Title: Caenorhabditis elegans F35C8.5 (Cholesterol 25-hydroxylase-like protein)

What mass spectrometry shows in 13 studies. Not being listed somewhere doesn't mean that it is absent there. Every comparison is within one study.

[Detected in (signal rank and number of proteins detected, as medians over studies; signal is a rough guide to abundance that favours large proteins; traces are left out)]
intestine; rank 940 of 2100 (1 study)
whole body; rank 1800 of 5100 (3 studies, 1400 to 2800)
whole animal; rank 2800 of 5500 (2 studies, 2400 to 3100)
whole organism; rank 2800 of 4800 (4 studies, 1900 to 3200)

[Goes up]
L3 larvae (exiting dauer) vs dauer larvae [whole daf-2(e1370) mutant Caenorhabditis elegans larvae]: quantified only in L3 larva (n=3)
tif-1A RNAi vs control RNAi at adult day 12 [whole adult Caenorhabditis elegans worms fed E. coli HT115]: 1.6-fold (n=5)

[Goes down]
day 6 vs day 0, wild type [insoluble protein aggregates from Caenorhabditis elegans]: 3.7-fold (n=3)
ncl-1 RNAi vs control RNAi at adult day 2 [whole adult Caenorhabditis elegans worms fed E. coli HT115]: 1.7-fold (n=5)
adult day 12 vs adult day 2, both control RNAi [whole adult Caenorhabditis elegans worms fed E. coli HT115]: 2.7-fold (n=5)

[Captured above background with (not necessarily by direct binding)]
SUTU-7::TurboID pull-down in maco-1 mutant vs SEC-61.B TurboID control [streptavidin pull-downs of biotinylated proteins from whole L4/young adult Caenorhabditis elegans MP3 strain]: 2.2-fold (n=3)

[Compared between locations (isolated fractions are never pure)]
gonad vs intestine [Caenorhabditis elegans]: quantified only in intestine (n=3)